**ENG (Endoglin), Homo sapiens [P17813] (entries 1 to 259 of 518)**

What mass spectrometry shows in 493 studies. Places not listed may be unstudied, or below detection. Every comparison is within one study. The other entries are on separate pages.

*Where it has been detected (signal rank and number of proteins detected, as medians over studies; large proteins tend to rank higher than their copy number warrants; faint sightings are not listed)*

- ECRF24 cells; rank 110 of 3300 (1 study)
- blood outgrowth endothelial cells; rank 210 of 8300 (1 study)
- EA.hy926 cells; rank 250 of 7900 (2 studies, 160 to 340)
- HUVEC; rank 310 of 6000 (7 studies, 190 to 2400)
- cardiac endothelial cells; rank 370 of 8400 (1 study)
- adipose-derived stem cells; rank 240 of 3100 (1 study)
- liver endothelial cells; rank 400 of 8400 (1 study)
- lung endothelial cells; rank 430 of 8500 (1 study)
- brain endothelial cells; rank 480 of 8500 (1 study)
- bone marrow mesenchymal progenitor cells; rank 320 of 3500 (1 study)
- kidney endothelial cells; rank 500 of 8500 (1 study)
- brain microvascular endothelial cells; rank 390 of 4900 (5 studies, 170 to 530)
- umbilical vein endothelial cells; rank 410 of 5400 (5 studies, 300 to 540)
- aortic endothelial cells; rank 450 of 6100 (2 studies, 410 to 500)
- IMR-90 cells; rank 550 of 7500 (1 study)
- hepatic stellate cells; rank 540 of 6400 (1 study)
- neuroblastoma cells; rank 420 of 3800 (1 study)
- iPSC-derived endothelial cells; rank 570 of 6700 (1 study)
- endothelial colony forming cells; rank 640 of 8300 (1 study)
- placenta barrier model; rank 600 of 7000 (1 study)
- glioblastoma cells; rank 570 of 6400 (3 studies, 510 to 4200)
- coronary artery endothelial cells; rank 450 of 3900 (4 studies, 300 to 1400)
- internal thoracic artery endothelial cells; rank 420 of 3000 (1 study)
- liver sinusoidal endothelial cells; rank 660 of 6800 (1 study)
- 3D bone model; rank 460 of 3300 (1 study)
- osteoblasts; rank 710 of 7100 (1 study)
- dermal lymphatic endothelial cells; rank 600 of 4600 (1 study)
- lung microvascular endothelial cells; rank 630 of 4600 (1 study)
- bone marrow stromal stem cells; rank 570 of 3700 (1 study)
- cholangiocytes; rank 830 of 7500 (1 study)
- skeletal muscle fibers; rank 420 of 1800 (3 studies, 370 to 450)
- valve interstitial cells; rank 950 of 7600 (1 study)
- iPSC-derived microglia; rank 900 of 6700 (2 studies, 850 to 960)
- endothelial cells; rank 580 of 2700 (2 studies, 490 to 680)
- 1321N1 cells; rank 1300 of 11000 (1 study)
- Tig120 fibroblasts; rank 720 of 3500 (1 study)
- mitral valve; rank 670 of 3000 (1 study)
- chorionic villi; rank 420 of 1100 (2 studies, 310 to 520)
- olfactory neuroepithelial cells; rank 670 of 2900 (1 study)
- meibomian gland carcinoma cells; rank 780 of 3800 (1 study)
- amniotic fluid; rank 530 of 1700 (2 studies, 370 to 690)
- meningioma; rank 620 of 2100 (1 study)
- cardiac fibroblasts; rank 750 of 3200 (2 studies, 710 to 800)
- blood serum; rank 280 of 450 (1 study)
- bone marrow mesenchymal stromal cells; rank 940 of 4800 (2 studies, 280 to 1600)
- MRC-5 cells (Homo sapiens with Simian adenovirus Y25 with Severe acute respiratory syndrome coronavirus 2); rank 1000 of 5900 (1 study)
- fibroblasts; rank 1000 of 5700 (6 studies, 800 to 1500)
- bone marrow stromal cells; rank 740 of 2800 (2 studies, 520 to 960)
- right atrial appendage; rank 920 of 3900 (1 study)
- MRC-5 cells; rank 1100 of 5900 (1 study)
- bile duct; rank 1000 of 4600 (1 study)
- synovial fibroblasts; rank 960 of 4100 (2 studies, 460 to 1500)
- BJ fibroblasts; rank 760 of 2500 (1 study)
- dermal fibroblasts; rank 1100 of 5300 (10 studies, middle half 790 to 1400)
- blood plasma; rank 450 of 840 (5 studies, 230 to 700)
- glomerulus; rank 670 of 1800 (5 studies, 580 to 1300)
- carotid atherosclerotic plaque; rank 870 of 3000 (2 studies, 730 to 1000)
- skin fibroblasts; rank 1000 of 4100 (9 studies, middle half 680 to 1400)
- placenta; rank 640 of 1600 (1 study)
- SK-N-SH cells (Homo sapiens with West Nile virus); rank 920 of 3200 (1 study)
- urine; rank 780 of 2100 (6 studies, 490 to 1600)
- mesenchymal stem cells; rank 1200 of 4800 (4 studies, 850 to 2300)
- fibroblasts (Homo sapiens with Murine respirovirus); rank 1500 of 7300 (1 study)
- pancreatic tumor; rank 1500 of 7600 (3 studies, 1400 to 2600)
- HFF-1 cells (Homo sapiens with Human betaherpesvirus 5); rank 1200 of 5100 (1 study)
- BT40 cells; rank 1200 of 4600 (1 study)
- 1BR3-hTERT cells; rank 1500 of 7400 (1 study)
- olfactory mucosa; rank 1000 of 3300 (1 study)
- HFF-1 cells; rank 1200 of 4700 (4 studies, 360 to 4300)
- aortic valve; rank 1100 of 3800 (1 study)
- SK-N-SH cells (Homo sapiens with Japanese encephalitis virus); rank 1000 of 3200 (1 study)
- BeWo b30 cells; rank 1100 of 4000 (1 study)
- glomeruli; rank 1100 of 3800 (2 studies, 950 to 1300)
- HFF-1 cells (Homo sapiens with Monkeypox virus); rank 1000 of 3000 (1 study)
- myospheres; rank 900 of 2500 (1 study)
- MDA-MB-435 cells; rank 840 of 2000 (1 study)
- right atrium; rank 1300 of 5200 (2 studies, 1300 to 1400)
- pericytes (Homo sapiens with Severe acute respiratory syndrome coronavirus 2); rank 1500 of 6500 (1 study)
- aortic smooth muscle cells; rank 1400 of 5300 (1 study)
- skeletal muscle myotubes; rank 1100 of 3400 (2 studies, 1000 to 1200)
- cardiac microtissue; rank 1100 of 3300 (1 study)
- LX-2 cells; rank 1600 of 7300 (2 studies, 960 to 2300)
- WI-38 cells; rank 980 of 2500 (1 study)
- Hs 578T cells; rank 1500 of 5800 (1 study)
- HSMM-C3 cells; rank 1300 of 4100 (1 study)
- myoblasts; rank 1200 of 3400 (1 study)
- pericytes (Homo sapiens with Human immunodeficiency virus 1 with Severe acute respiratory syndrome coronavirus 2); rank 1700 of 6500 (1 study)
- paraganglioma; rank 1200 of 3500 (1 study)
- heart left ventricle; rank 1800 of 6800 (2 studies, 1500 to 2000)
- K029A cells; rank 1700 of 6300 (1 study)
- myoblasts (Homo sapiens with Zika virus); rank 1200 of 3300 (1 study)
- myotubes; rank 1300 of 3700 (2 studies)
- thoracic aorta; rank 1800 of 6800 (1 study)
- monocytes (Homo sapiens with Zika virus); rank 1200 of 2800 (1 study)
- infrarenal aorta; rank 1100 of 2300 (1 study)
- TEX cells; rank 1800 of 6800 (1 study)
- urinary bladder; rank 1500 of 4600 (1 study)
- bone marrow mesenchymal stem cells; rank 1600 of 5500 (2 studies, 530 to 2800)
- AC16 cells; rank 1800 of 6500 (2 studies, 1500 to 2000)
- monocytes; rank 1200 of 2900 (2 studies, 1000 to 1400)
- microglia; rank 1900 of 7200 (1 study)
- mesangial cells; rank 1900 of 6800 (1 study)
- carotid artery; rank 1100 of 2200 (1 study)
- BJ-5ta cells; rank 1900 of 6400 (1 study)
- fibroblasts (Homo sapiens with Human betaherpesvirus 5); rank 2000 of 6900 (1 study)
- SCC13 cells; rank 1600 of 4400 (1 study)
- lung; rank 1800 of 5800 (5 studies, 1000 to 2700)
- bronchoalveolar lavage fluid; rank 1600 of 4600 (1 study)
- ACH-3P cells; rank 1200 of 2600 (1 study)
- 92-1 cells; rank 1300 of 2900 (1 study)
- SiHa cells (Homo sapiens with Human papillomavirus type 16); rank 1500 of 3900 (1 study)
- HMEC-1 cells; rank 1400 of 3300 (1 study)
- pericytes; rank 2000 of 6500 (1 study)
- kidney; rank 1600 of 4200 (4 studies, 1200 to 1900)
- HFFF2 cells; rank 2100 of 6700 (1 study)
- lung tumor; rank 2100 of 6600 (3 studies, 1800 to 4300)
- dental pulp stem cells; rank 1700 of 4400 (1 study)
- cancer-associated fibroblasts; rank 2100 of 6700 (2 studies, 1800 to 2500)
- ES-2 cells; rank 1800 of 4800 (1 study)
- DKFZ-BT40 cells; rank 2000 of 5600 (1 study)
- liver metastasis; rank 2200 of 7000 (1 study)
- HFFF-TERT fibroblasts (Homo sapiens with Vaccinia virus); rank 2200 of 6900 (2 studies, 2000 to 2400)
- MO3.13 cells; rank 1500 of 3200 (1 study)
- macrophages; rank 1700 of 3900 (1 study)
- UM-UC-3 cells; rank 1500 of 3100 (1 study)
- pleura; rank 2000 of 5500 (1 study)
- craniopharyngioma; rank 1600 of 3600 (1 study)
- kidney cortex; rank 1800 of 4600 (2 studies, 1600 to 2100)
- hematopoietic stem cells; rank 1600 of 3500 (1 study)
- femoral artery; rank 1700 of 3600 (1 study)
- mature monocyte-derived dendritic cells; rank 1700 of 3800 (1 study)
- OCI-AML3 cells; rank 1800 of 4300 (1 study)
- iPSC-derived macrophages; rank 2000 of 5300 (3 studies, 1300 to 2100)
- medulloblastoma; rank 2400 of 7200 (1 study)
- HFFF-TERT fibroblasts (Homo sapiens with Human betaherpesvirus 5); rank 2200 of 6200 (1 study)
- dermal microvascular endothelial cells; rank 2300 of 6700 (2 studies, 980 to 3600)
- left atrial appendage; rank 1300 of 2200 (1 study)
- SF188 cells; rank 1500 of 2800 (1 study)
- Kasumi-1 cells; rank 2000 of 5200 (2 studies, 960 to 3100)
- HFFF-TERT fibroblasts; rank 2400 of 6900 (2 studies, 2100 to 2600)
- HFFF2 cells (Homo sapiens with Human betaherpesvirus 5); rank 2400 of 6800 (1 study)
- HT-1080 cells; rank 2300 of 6600 (4 studies, 1400 to 3200)
- skin; rank 1900 of 4200 (2 studies, 570 to 3200)
- THP-1 macrophages (Homo sapiens with Vaccinia virus); rank 2500 of 7200 (1 study)
- THP-1 macrophages; rank 2100 of 4900 (7 studies, 900 to 3200)
- HPNE cells; rank 2100 of 4900 (1 study)
- HFE145 cells; rank 1500 of 2400 (1 study)
- meninges; rank 1500 of 2400 (1 study)
- pancreatic tumor stroma; rank 1300 of 1900 (1 study)
- HUVEC-CS cells; rank 2400 of 5900 (1 study)
- left ventricle; rank 2200 of 5000 (5 studies, 1300 to 3500)
- T24 cells; rank 2300 of 5700 (3 studies, 1200 to 5600)
- heart; rank 2000 of 4300 (2 studies, 1600 to 2500)
- SK-MEL-28 cells; rank 3200 of 11000 (1 study)
- mature monocyte-derived dendritic cells (Homo sapiens with human herpesvirus 1); rank 1900 of 3800 (1 study)
- monocyte-derived macrophages; rank 2400 of 5800 (5 studies, 1200 to 2800)
- metastatic tumor; rank 1400 of 2100 (1 study)
- pancreatic stellate cells; rank 1600 of 2800 (2 studies, 810 to 2500)
- ME-1 cells; rank 2400 of 5800 (1 study)
- left ventricle myocardium; rank 1600 of 2700 (2 studies, 1600 to 1700)
- NCI-H1650 cells; rank 1800 of 3300 (1 study)
- foreskin fibroblasts; rank 1700 of 3000 (3 studies, 1100 to 2400)
- monocyte-derived mature dendritic cells; rank 2000 of 3900 (1 study)
- lentoid bodies; rank 3000 of 8700 (1 study)
- SKM-1 cells; rank 2500 of 6000 (1 study)
- kidney tubulointerstitium; rank 2700 of 6800 (1 study)
- mature monocyte-derived dendritic cells (Homo sapiens with human herpesvirus 2); rank 2000 of 3800 (1 study)
- AC16 cells (Homo sapiens with Severe acute respiratory syndrome coronavirus 2); rank 2200 of 4400 (1 study)
- SU.86.86 cells; rank 2900 of 7900 (1 study)
- placental villi; rank 1900 of 3200 (1 study)
- SET-2 cells; rank 2500 of 5900 (1 study)
- placental villi (Homo sapiens with Zika virus); rank 1900 of 3200 (1 study)
- sonicate fluid; rank 1800 of 2700 (1 study)
- OECM-1 cells; rank 2800 of 6700 (1 study)
- 143B cells; rank 2300 of 4500 (1 study)
- circulating osteoprogenitor cells; rank 1800 of 2900 (1 study)
- synovial membrane; rank 2800 of 7000 (1 study)
- kidney tubular epithelial cells; rank 3300 of 9200 (1 study)
- left atrium; rank 2500 of 5300 (1 study)
- liver; rank 2400 of 4900 (11 studies, middle half 2200 to 3000)
- WM239A cells; rank 2900 of 7200 (1 study)
- NCI-H1975 cells; rank 3100 of 7900 (1 study)
- UT-7 cells; rank 2700 of 5900 (1 study)
- ovarian carcinoma; rank 2300 of 4400 (1 study)
- metastatic pancreatic ductal adenocarcinoma tumor; rank 2900 of 7000 (1 study)
- HMC3 cells; rank 3100 of 8100 (2 studies, 2700 to 3600)
- pancreatic stroma; rank 2600 of 5300 (1 study)
- THP-1 cells; rank 2500 of 4800 (7 studies, 1200 to 3700)
- DKFZ-BT66 cells; rank 2700 of 5700 (1 study)
- WPMY-1 cells; rank 2000 of 3100 (1 study)
- NB1 cells; rank 3300 of 8300 (2 studies, 1800 to 4800)
- monocyte-derived mature dendritic cells (Homo sapiens with Human alphaherpesvirus 1); rank 2300 of 3900 (1 study)
- articular chondrocytes; rank 2300 of 4000 (2 studies, 470 to 4200)
- brown adipocytes; rank 2000 of 3100 (1 study)
- BLM cells; rank 3200 of 7700 (1 study)
- cervical squamous cell carcinoma cells; rank 3000 of 6300 (1 study)
- pancreatic neuroendocrine neoplasm; rank 3100 of 7000 (1 study)
- cardiac organoids; rank 2300 of 3700 (1 study)
- monocyte-derived mature dendritic cells (Homo sapiens with Human alphaherpesvirus 2); rank 2300 of 3900 (1 study)
- testis; rank 2900 of 5700 (1 study)
- pancreatic cancer cells; rank 3200 of 7000 (2 studies, 2100 to 4300)
- A673 cells; rank 2900 of 5900 (2 studies, 2000 to 3800)
- iPSC-derived myoblasts; rank 2900 of 5700 (1 study)
- endometrium; rank 2400 of 4000 (1 study)
- H1975 cells; rank 2100 of 3000 (1 study)
- KBM-7 cells; rank 3400 of 7500 (1 study)
- A375R cells; rank 2900 of 5600 (1 study)
- interventricular septum; rank 2900 of 5400 (1 study)
- HL-60 cells; rank 3000 of 5700 (1 study)
- SH-SY5Y cells; rank 3400 of 7300 (4 studies, 3000 to 4400)
- SUM159PT cells; rank 2900 of 5500 (3 studies, 2000 to 3000)
- GAMG cells; rank 3300 of 7000 (2 studies, 2300 to 4300)
- SaOS-2 cells; rank 3300 of 7000 (1 study)
- KGN cells; rank 2600 of 4100 (1 study)
- oral squamous cell carcinoma; rank 2700 of 4600 (1 study)
- nasal mucosa; rank 2500 of 4000 (1 study)
- temporal artery; rank 2600 of 4200 (1 study)
- LPS141 cells; rank 3300 of 6600 (1 study)
- adrenal gland; rank 3400 of 6900 (2 studies, 2600 to 4300)
- A375 cells; rank 3300 of 6400 (8 studies, middle half 2900 to 4200)
- colon; rank 3200 of 5800 (2 studies, 2100 to 4200)
- MM6 cells; rank 3200 of 5900 (1 study)
- breast; rank 3400 of 6600 (2 studies, 2700 to 4100)
- tumor pericytes; rank 3100 of 5600 (1 study)
- fibroblasts (Homo sapiens with human cytomegalovirus); rank 3400 of 6600 (1 study)
- thyroid gland; rank 2700 of 4100 (2 studies, 2500 to 3000)
- MEG-01 cells; rank 3600 of 7300 (2 studies, 2800 to 4500)
- MDA-MB-231 cells; rank 2800 of 4200 (4 studies, 1800 to 6400)
- breast tumor; rank 3300 of 5800 (2 studies, 2900 to 3700)
- iPSC-derived cardioids; rank 2900 of 4600 (1 study)
- KG-1 cells; rank 3400 of 6000 (1 study)
- skeletal muscle; rank 3100 of 5100 (1 study)
- RD cells; rank 3800 of 7700 (2 studies, 3300 to 4300)
- SK-N-BE(2) cells; rank 3600 of 6800 (2 studies, 3300 to 3900)
- pancreatic islets; rank 3600 of 6900 (1 study)
- melanoma cells; rank 3800 of 7400 (1 study)
- U937 cells; rank 3400 of 5800 (5 studies, 2100 to 4400)
- tonsil; rank 3200 of 5000 (1 study)
- high-grade glioma; rank 3000 of 4600 (1 study)
- myocardium; rank 3500 of 6000 (1 study)
- NALM-6 cells; rank 4000 of 8100 (1 study)
- CD4+ T cells; rank 3900 of 7700 (1 study)
- liver spheroids; rank 3500 of 5900 (1 study)
- SK-MEL-2 cells; rank 3700 of 6600 (1 study)
- MEL202 R625G-DEG cells; rank 4000 of 7900 (1 study)
- LM3 cells; rank 3300 of 5300 (1 study)
- exocrine pancreas parenchyma; rank 3500 of 5900 (1 study)
- BT-20 cells; rank 4100 of 8100 (1 study)
- SK-MEL-147 cells; rank 4100 of 8000 (1 study)
- DAOY cells; rank 3600 of 5900 (2 studies, 3400 to 3800)
- MD55A3 cells; rank 4100 of 7700 (1 study)
- iPSC-derived astrocytes; rank 3900 of 6900 (2 studies, 3400 to 4500)
- pelvis bone marrow; rank 3500 of 5500 (1 study)
- AML cells; rank 3700 of 6000 (3 studies, 3400 to 4000)
- BT-549 cells; rank 4100 of 7500 (1 study)
- kidney tubules; rank 3400 of 5000 (1 study)
- THP-1 cells (Homo sapiens with Semliki Forest virus); rank 3400 of 4900 (1 study)
- Mono-Mac-6 cells; rank 3800 of 6000 (1 study)
- MCF10A cells; rank 4200 of 7200 (3 studies, 4100 to 4400)